# Gallus gallus RPA2 RPA_C domain-containing protein [Q5ZLH1]

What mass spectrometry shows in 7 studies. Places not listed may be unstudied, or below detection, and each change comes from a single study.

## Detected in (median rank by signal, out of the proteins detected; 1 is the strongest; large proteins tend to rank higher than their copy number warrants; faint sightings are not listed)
- DT40 cells: rank 700 of 5100 (2 studies, 680 to 730)
- chondrogenic micromass culture: rank 1400 of 5900 (1 study)
- midbrain: rank 1400 of 5800 (1 study)
- bursa of Fabricius (Gallus gallus with Reticuloendotheliosis virus): rank 2100 of 5600 (1 study)
- liver: rank 3000 of 5300 (1 study)
- brain: rank 3300 of 6300 (1 study)

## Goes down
- chondrogenic micromass cultures from chicken embryonic limb bud chondroprogenitor cells | day 15 vs day 1 of chondrogenic culture | 1.6-fold (n=3)